## FA 31:0

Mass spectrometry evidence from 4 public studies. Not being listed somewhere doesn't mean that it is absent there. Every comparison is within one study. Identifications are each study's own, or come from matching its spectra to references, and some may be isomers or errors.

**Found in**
• ear skin (Mus musculus); 2 studies
• bulb (Allium sativum); 1 study
• fruit (Fragaria x ananassa); 1 study
• whole body (Haemonchus contortus); 1 study
• leaf (Lactuca sativa); 1 study
• fruit (Malus domestica); 1 study
• feces (Mus musculus); 1 study
• leaf (Ocimum basilicum); 1 study

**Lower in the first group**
• Spade vs wild type at 10 weeks, in ear skin of mice at 10 weeks of age: 1.8-fold (n=3)